Protein changes in sugarcane SP80-3280 leaf-roll explants after 7 days on 2,4-D versus the starting leaf roll [1-195 of 780]

Immature leaf rolls of sugarcane cultivar SP80-3280 were compared with slices of the same tissue after 7 days of culture in the dark on medium containing 10 µM 2,4-D. 2,4-D is a synthetic auxin that drives callus formation and somatic embryogenesis. There is no untreated cultured control, so the comparison covers cutting and culture as well as the auxin.

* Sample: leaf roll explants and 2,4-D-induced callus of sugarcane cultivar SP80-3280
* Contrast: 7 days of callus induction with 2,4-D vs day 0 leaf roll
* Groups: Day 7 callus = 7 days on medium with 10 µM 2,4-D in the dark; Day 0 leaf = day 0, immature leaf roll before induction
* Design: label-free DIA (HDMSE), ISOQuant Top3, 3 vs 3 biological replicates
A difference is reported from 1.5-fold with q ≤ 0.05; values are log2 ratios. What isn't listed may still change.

Of 1686 proteins tested, 432 were higher and 348 lower in “Day 7 callus” than in “Day 0 leaf”.

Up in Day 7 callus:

| gene or accession | description | log2 ratio | consistent replicates |
| --- | --- | --- | --- |
| Sspon.05G0034560-1C | alcohol dehydrogenase 2 | +7.9 | 3/3 |
| Sspon.07G0013110-1T | glutathione S-transferase 4 | +6.4 | 3/3 |
| Sspon.01G0017210-1A | alanine aminotransferase 2 | +5.9 | 3/3 |
| Sspon.03G0042170-1C | 1-aminocyclopropane-1-carboxylate oxidase 1 | +5.7 | 3/3 |
| Sspon.01G0009220-1P | Cationic peroxidase 1 | +5.7 | 3/3 |
| Sspon.07G0005790-1A | pyruvate decarboxylase 1 | +5.6 | 3/3 |
| Sspon.06G0016650-1T | xylanase inhibitor protein 2-like | +5.5 | 3/3 |
| Sspon.02G0025580-1T | probable aldo-keto reductase 3 | +5.4 | 3/3 |
| Sspon.03G0025980-1B | cationic peroxidase SPC4-like | +4.8 | 3/3 |
| Sspon.01G0029750-1A | probable glutathione S-transferase GSTU1 | +4.2 | 3/3 |
| Sspon.01G0042790-1B | Alanine aminotransferase 2 | +4.2 | 3/3 |
| Sspon.05G0016040-3C | alcohol dehydrogenase 1 | +4.1 | 3/3 |
| Sspon.08G0002660-3C | peroxidase 16-like | +4.1 | 3/3 |
| Sspon.02G0042810-1B | serine carboxypeptidase 2-like | +4.0 | 3/3 |
| Sspon.02G0052850-1C | patatin-like protein 1 | +4.0 | 3/3 |
| Sspon.06G0027590-1B | basic 7S globulin | +3.9 | 3/3 |
| Sspon.04G0008080-1A | adenosine kinase 2 | +3.9 | 3/3 |
| Sspon.04G0008670-1P | chitinase B | +3.9 | 3/3 |
| Sspon.01G0003310-1A | 1,2-dihydroxy-3-keto-5-methylthiopentene dioxygenase 2 | +3.8 | 3/3 |
| Sspon.02G0044310-3D | purple acid phosphatase 2-like | +3.8 | 3/3 |
| Sspon.03G0015020-3C | peroxidase 1-like | +3.7 | 3/3 |
| Sspon.05G0016040-1P | Alcohol dehydrogenase 1 | +3.7 | 3/3 |
| Sspon.07G0016970-1A | putative disease resistance RPP13-like protein 3 | +3.4 | 3/3 |
| Sspon.01G0027980-1A | alcohol dehydrogenase 1 isoform X1 | +3.4 | 3/3 |
| Sspon.07G0011420-4D | NADP-dependent malic enzyme, chloroplastic-like | +3.4 | 3/3 |
| Sspon.01G0027970-2D | alcohol dehydrogenase 1 isoform X1 | +3.3 | 3/3 |
| Sspon.01G0042790-2C | Alanine aminotransferase 2 | +3.3 | 3/3 |
| Sspon.06G0027590-2C | basic 7S globulin | +3.2 | 3/3 |
| Sspon.03G0019480-1A | Bowman-Birk type wound-induced proteinase inhibitor WIP1 precursor | +3.2 | 3/3 |
| Sspon.05G0000400-1A | oxalate--CoA ligase | +3.2 | 3/3 |
| Sspon.02G0032070-1A | cationic peroxidase SPC4-like | +3.2 | 3/3 |
| Sspon.08G0026320-1C | GTP-binding nuclear protein Ran-3 | +3.2 | 3/3 |
| Sspon.03G0029670-1B | fructose-bisphosphate aldolase, cytoplasmic isozyme | +3.0 | 3/3 |
| Sspon.04G0010730-3C | pectinesterase inhibitor 8 | +3.0 | 3/3 |
| Sspon.08G0007750-1P | peroxidase P7-like | +3.0 | 3/3 |
| Sspon.08G0003190-2B | cysteine protease Mir1 | +2.8 | 3/3 |
| Sspon.04G0008880-1A | glucose-6-phosphate 1-dehydrogenase, cytoplasmic isoform-like | +2.7 | 3/3 |
| Sspon.03G0001990-2D | stearoyl-[acyl-carrier-protein] 9-desaturase 1, chloroplastic | +2.6 | 3/3 |
| Sspon.01G0013360-6P | probable glutathione S-transferase GSTU6 | +2.6 | 3/3 |
| Sspon.07G0028890-1B | stem-specific protein TSJT1-like | +2.6 | 3/3 |
| Sspon.02G0044310-2C | purple acid phosphatase 2-like | +2.5 | 3/3 |
| Sspon.02G0017180-2C | pyrophosphate--fructose 6-phosphate 1-phosphotransferase subunit alpha-like | +2.5 | 3/3 |
| Sspon.04G0008860-1A | Glyceraldehyde-3-phosphate dehydrogenase 3, cytosolic | +2.4 | 3/3 |
| Sspon.01G0040550-2C | probable indole-3-acetic acid-amido synthetase GH3.8 | +2.4 | 3/3 |
| Sspon.03G0020730-3D | probable histone H2B.1 | +2.4 | 3/3 |
| Sspon.01G0052030-1P | cysteine-rich repeat secretory protein 55 | +2.4 | 3/3 |
| Sspon.05G0006180-1A | eukaryotic translation initiation factor-like | +2.4 | 3/3 |
| Sspon.03G0013340-2B | DEAD-box ATP-dependent RNA helicase 40-like isoform X1 | +2.3 | 3/3 |
| Sspon.01G0026180-1A | microsomal glutathione S-transferase 3-like | +2.3 | 3/3 |
| Sspon.02G0004530-1A | succinate--CoA ligase | +2.3 | 3/3 |
| Sspon.08G0000910-2C | chitinase | +2.3 | 3/3 |
| Sspon.01G0020210-2B | Alpha-galactosidase precursor | +2.3 | 3/3 |
| Sspon.05G0000690-1A | stem-specific protein TSJT1 | +2.3 | 3/3 |
| Sspon.06G0007580-2B | pyrophosphate--fructose 6-phosphate 1-phosphotransferase subunit alpha-like | +2.3 | 3/3 |
| Sspon.01G0014170-2D | expansin-B4 | +2.3 | 3/3 |
| Sspon.01G0052330-1P | pyruvate decarboxylase 2 | +2.3 | 3/3 |
| Sspon.01G0012990-1A | pyruvate, phosphate dikinase 2-like isoform X1 | +2.3 | 3/3 |
| Sspon.02G0018440-2B | protein SRC2 homolog | +2.2 | 3/3 |
| Sspon.08G0022550-1B | probable cinnamyl alcohol dehydrogenase 1 | +2.2 | 3/3 |
| Sspon.05G0019670-4D | pyruvate kinase 1, cytosolic | +2.2 | 3/3 |

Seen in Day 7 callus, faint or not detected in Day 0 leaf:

| id | protein name | replicates detected |
| --- | --- | --- |
| Sspon.06G0027590-1P | basic 7S globulin | 3/3 |
| Sspon.01G0009220-3C | peroxidase 2 | 3/3 |
| Sspon.05G0002180-2C | D-3-phosphoglycerate dehydrogenase 3, chloroplastic-like | 3/3 |
| Sspon.06G0007580-3C | pyrophosphate--fructose 6-phosphate 1-phosphotransferase subunit alpha-like | 3/3 |
| Sspon.05G0022560-2D | pathogenesis-related protein 1 | 3/3 |
| Sspon.08G0024680-2P | chitinase | 3/3 |
| Sspon.02G0026790-1A | xylanase inhibitor protein 1-like | 3/3 |
| Sspon.05G0036460-1C | peroxidase 4-like isoform X3 | 3/3 |
| Sspon.03G0037780-1C | cationic peroxidase SPC4-like | 3/3 |
| Sspon.05G0025080-2D | Bowman-Birk type bran trypsin inhibitor | 3/3 |
| Sspon.05G0005760-3D | expansin-B15-like isoform X2 | 3/3 |
| Sspon.04G0011700-2D | peroxidase 2-like | 3/3 |
| Sspon.02G0034650-1B | zeamatin-like protein | 3/3 |
| Sspon.07G0013140-1A | glutathione S-transferase 4 | 3/3 |
| Sspon.08G0024680-1P | chitinase | 3/3 |
| Sspon.04G0001610-1T | leucine aminopeptidase 2, chloroplastic | 3/3 |
| Sspon.02G0052170-1C | succinate dehydrogenase [ubiquinone] flavoprotein subunit, mitochondrial-like isoform X1 | 3/3 |
| Sspon.01G0013410-2P | probable glutathione S-transferase GSTU6 | 3/3 |
| Sspon.06G0004300-1A | monodehydroascorbate reductase 4, cytosolic | 3/3 |
| Sspon.07G0028580-2C | 40S ribosomal protein S16 | 3/3 |
| Sspon.06G0025490-1B | thioredoxin reductase | 3/3 |
| Sspon.06G0009170-2B | 26S proteasome non-ATPase regulatory subunit 8 homolog A | 3/3 |
| Sspon.04G0014420-2P | peroxidase P7-like | 3/3 |
| Sspon.03G0014110-1A | glutathione S-transferase 4 | 3/3 |
| Sspon.05G0009080-1A | 2-oxoglutarate-dependent dioxygenase DAO-like | 3/3 |
| Sspon.07G0013160-2B | sulfite oxidase-like | 3/3 |
| Sspon.04G0007220-4D | cytochrome b5-like | 3/3 |
| Sspon.03G0042170-2D | 1-aminocyclopropane-1-carboxylate oxidase 1 | 3/3 |
| Sspon.04G0012080-1A | 2-oxoglutarate-dependent dioxygenase DAO | 3/3 |
| Sspon.08G0010800-1A | Pyrophosphate--fructose 6-phosphate 1-phosphotransferase subunit beta | 3/3 |
| Sspon.01G0019080-1P | chaperonin CPN60-1, mitochondrial-like | 3/3 |
| Sspon.05G0017040-1A | Chitinase 2 | 3/3 |
| Sspon.08G0002020-1A | probable glutathione S-transferase | 3/3 |
| Sspon.08G0011550-3T | 12-oxophytodienoate reductase 1-like | 3/3 |
| Sspon.05G0006570-4D | elicitor-responsive protein 3 | 3/3 |
| Sspon.03G0015230-1A | UDP-glucuronic acid decarboxylase 4 | 3/3 |
| Sspon.03G0015550-1A | universal stress protein | 3/3 |
| Sspon.03G0019550-1A | Bowman-Birk type wound-induced proteinase inhibitor WIP1-like | 3/3 |
| Sspon.01G0019380-1A | NADPH-dependent aldehyde reductase-like protein, chloroplastic | 3/3 |
| Sspon.07G0020680-3C | 2-alkenal reductase (NADP(+)-dependent)-like | 3/3 |
| Sspon.07G0006270-1A | probable mediator of RNA polymerase II transcription subunit 37c | 3/3 |
| Sspon.01G0000030-3C | beta-expansin 7 | 3/3 |
| Sspon.01G0048640-1B | 40S ribosomal protein S18 | 3/3 |
| Sspon.01G0012730-1A | probable indole-3-acetic acid-amido synthetase GH3.8 | 3/3 |
| Sspon.04G0000980-1P | cinnamoyl-CoA reductase 1 | 3/3 |
| Sspon.01G0009130-1A | 5-pentadecatrienyl resorcinol O-methyltransferase | 3/3 |
| Sspon.02G0023570-1A | leucine-rich repeat extensin-like protein 4 | 3/3 |
| Sspon.04G0012520-1A | cytochrome P450 CYP73A100-like | 3/3 |
| Sspon.07G0016920-2C | peroxidase 4 | 3/3 |
| Sspon.01G0003120-3C | monooxygenase 2-like isoform X1 | 3/3 |
| Sspon.04G0021080-1A | ruBisCO large subunit-binding protein subunit beta, chloroplastic-like | 3/3 |
| Sspon.03G0012380-1A | hypersensitive-induced response protein 1-like | 3/3 |
| Sspon.03G0041730-1C | acetyltransferase 1-like protein | 3/3 |

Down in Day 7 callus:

| gene or accession | protein name | log2 ratio | consistent replicates |
| --- | --- | --- | --- |
| Sspon.05G0009630-1A | MLP-like protein 423 | -7.7 | 3/3 |
| Sspon.07G0033940-1C | fasciclin-like arabinogalactan protein 6 | -5.3 | 3/3 |
| Sspon.07G0017570-1A | V-type proton ATPase subunit C | -3.9 | 3/3 |
| Sspon.07G0004060-1A | chaperone protein ClpB1 | -3.8 | 3/3 |
| Sspon.02G0001850-1A | Aspartyl protease 25 | -3.5 | 3/3 |
| Sspon.02G0012330-1P | fasciclin-like arabinogalactan protein 1 | -3.4 | 2/2 |
| Sspon.07G0025120-1B | probable glucan 1,3-beta-glucosidase A isoform X1 | -3.3 | 3/3 |
| Sspon.03G0022430-2B | 17.5 kDa class II heat shock protein-like | -3.3 | 3/3 |
| Sspon.02G0009250-2B | endoglucanase 24 | -3.2 | 3/3 |
| Sspon.01G0005150-1A | inositol-3-phosphate synthase | -3.1 | 2/2 |
| Sspon.07G0002040-2B | chlorophyll a-b binding protein M9, chloroplastic | -3.1 | 3/3 |
| Sspon.01G0004730-3D | aspartyl protease 25 | -3.0 | 3/3 |
| Sspon.04G0014930-1P | elongation factor 1-gamma 3 | -3.0 | 3/3 |
| Sspon.07G0004670-2B | NAD(P)H dehydrogenase (quinone) FQR1-like | -3.0 | 3/3 |
| Sspon.07G0034200-1C | glucuronoxylan 4-O-methyltransferase 1 | -2.8 | 2/2 |
| Sspon.04G0017720-3P | early nodulin-like protein 2 | -2.8 | 3/3 |
| Sspon.04G0006840-1T | 14 kDa proline-rich protein DC2.15-like | -2.8 | 3/3 |
| Sspon.07G0018170-1A | non-specific lipid-transfer protein 3-like | -2.8 | 3/3 |
| Sspon.01G0004730-1A | aspartyl protease 25 | -2.7 | 3/3 |
| Sspon.04G0003230-1A | probable beta-D-xylosidase 7 | -2.6 | 3/3 |
| Sspon.07G0025830-1B | germin-like protein 8-14 | -2.6 | 3/3 |
| Sspon.03G0018310-2B | isoflavone reductase homolog IRL | -2.6 | 3/3 |
| Sspon.02G0054570-2D | unnamed protein product | -2.6 | 3/3 |
| Sspon.07G0002170-3C | Fasciclin-like arabinogalactan protein 13 | -2.6 | 3/3 |
| Sspon.02G0054580-1C | unnamed protein product | -2.6 | 3/3 |
| Sspon.01G0031250-2B | chalcone--flavonone isomerase | -2.5 | 3/3 |
| Sspon.07G0029200-2C | fatty acid amide hydrolase | -2.5 | 3/3 |
| Sspon.04G0005750-1A | 60S ribosomal protein L12-1 | -2.4 | 3/3 |
| Sspon.07G0006270-3C | heat shock 70 kDa protein | -2.4 | 3/3 |
| Sspon.04G0008380-3D | DExH-box ATP-dependent RNA helicase DExH17 | -2.4 | 3/3 |
| Sspon.04G0013260-2B | plasma membrane-associated cation-binding protein 1 | -2.4 | 3/3 |
| Sspon.04G0016410-1A | cinnamyl alcohol dehydrogenase | -2.3 | 3/3 |
| Sspon.02G0042610-1P | oxygen-evolving enhancer protein 2, chloroplastic | -2.3 | 3/3 |
| Sspon.02G0035090-1P | chlorophyll a-b binding protein CP29.1, chloroplastic-like | -2.3 | 3/3 |
| Sspon.08G0014550-3D | GDSL esterase/lipase At5g45910-like | -2.3 | 3/3 |
| Sspon.05G0009290-3D | glycerophosphodiester phosphodiesterase GDPDL3 | -2.3 | 3/3 |
| Sspon.04G0008320-1A | RAN GTPase-activating protein 2 | -2.3 | 3/3 |
| Sspon.06G0029640-1C | phosphoenolpyruvate carboxylase 2-like | -2.3 | 3/3 |
| Sspon.02G0021670-3C | ricin-like | -2.2 | 3/3 |
| Sspon.06G0000920-1A | tricin synthase 1 | -2.2 | 3/3 |
| Sspon.01G0047020-1B | basic blue protein-like | -2.2 | 3/3 |
| Sspon.05G0030370-1B | 40S ribosomal protein S16 | -2.2 | 3/3 |
| Sspon.03G0003670-4D | nonspecific lipid-transfer protein precursor | -2.1 | 3/3 |
| Sspon.08G0003020-1A | oxygen-evolving enhancer protein 1, chloroplastic | -2.1 | 3/3 |
| Sspon.04G0013260-1A | plasma membrane-associated cation-binding protein 1 | -2.1 | 3/3 |
| Sspon.01G0002000-2D | glutathione S-transferase F8, chloroplastic-like | -2.1 | 3/3 |
| Sspon.05G0018120-2C | dirigent protein 22-like | -2.1 | 2/2 |
| Sspon.06G0007920-2C | proteoglycan 4-like | -2.1 | 2/2 |
| Sspon.02G0021670-4D | ricin-like | -2.1 | 3/3 |
| Sspon.04G0002530-2B | 1-aminocyclopropane-1-carboxylate oxidase 1 | -2.1 | 3/3 |
| Sspon.01G0007740-1A | probable inactive receptor kinase At1g48480 | -2.1 | 3/3 |
| Sspon.05G0007010-1A | phenylalanine ammonia-lyase | -2.0 | 3/3 |
| Sspon.07G0014120-1A | Long chain acyl-CoA synthetase 1 | -2.0 | 3/3 |
| Sspon.05G0012830-1A | 4-sulfomuconolactone hydrolase | -2.0 | 3/3 |
| Sspon.05G0018310-2B | fructose-bisphosphate aldolase, chloroplastic | -2.0 | 3/3 |
| Sspon.05G0001060-1A | chlorophyll a-b binding protein CP24 10B, chloroplastic | -2.0 | 3/3 |
| Sspon.01G0040510-1P | protein SPIRAL1-like 1 | -2.0 | 3/3 |
| Sspon.01G0013800-1P | glutathione transferase14 | -2.0 | 3/3 |
| Sspon.05G0000740-1A | protochlorophyllide reductase | -2.0 | 3/3 |
| Sspon.06G0015690-1A | Protein WVD2-like 4 | -2.0 | 3/3 |

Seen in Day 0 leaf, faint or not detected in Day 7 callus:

| gene or accession | protein name | replicates detected |
| --- | --- | --- |
| Sspon.02G0004530-4D | succinate--CoA ligase | 3/3 |
| Sspon.08G0011480-4D | blue copper protein | 3/3 |
| Sspon.03G0024570-2B | ras-related protein Rab7 | 3/3 |
| Sspon.07G0012580-1A | 60S ribosomal protein L18 | 3/3 |
| Sspon.01G0021090-3C | monocopper oxidase-like protein SKU5 | 3/3 |
| Sspon.02G0031860-1A | 5-methyltetrahydropteroyltriglutamate--homocysteine methyltransferase 1 | 3/3 |
| Sspon.07G0011360-4D | Stem 28 kDa glycoprotein precursor | 3/3 |
| Sspon.01G0012920-3D | Guanosine nucleotide diphosphate dissociation inhibitor | 3/3 |
| Sspon.06G0011400-1A | salt stress-induced protein | 3/3 |
| Sspon.01G0016390-1A | heat shock protein, chloroplastic | 3/3 |
| Sspon.01G0012220-1A | NADPH-dependent aldehyde reductase-like protein, chloroplastic | 3/3 |
| Sspon.07G0020390-1A | disease resistance protein RGA2-like isoform X1 | 3/3 |
| Sspon.02G0007160-1A | NAD-dependent malic enzyme 62 kDa isoform, mitochondrial-like | 3/3 |
| Sspon.02G0057750-1D | 60S ribosomal protein L10a | 3/3 |
| Sspon.04G0014380-1A | Phosphoenolpyruvate carboxylase isoform 1 | 3/3 |
| Sspon.08G0013730-1A | ribonucleoside-diphosphate reductase large subunit | 3/3 |
| Sspon.01G0044990-1B | isoaspartyl peptidase/L-asparaginase 1 | 3/3 |
| Sspon.05G0009670-3C | peroxidase 31-like | 3/3 |
| Sspon.06G0002400-1A | auxin-induced in root cultures protein 12-like | 3/3 |
| Sspon.08G0008900-1A | thioredoxin reductase NTRA | 3/3 |
| Sspon.01G0025920-2B | beta-glucosidase 8 | 3/3 |
| Sspon.06G0031530-1C | heat shock cognate 70 kDa protein | 3/3 |

Enzymes typical of low-oxygen metabolism rise strongly: alcohol dehydrogenases, pyruvate decarboxylase 1 and alanine aminotransferase 2. Defence and wound proteins also rise, including class III peroxidases, chitinase, glutathione S-transferases, pathogenesis-related protein 1 and a wound-induced Bowman-Birk proteinase inhibitor. Proteins of the differentiated leaf fall, among them fasciclin-like arabinogalactan proteins and a chlorophyll a-b binding protein.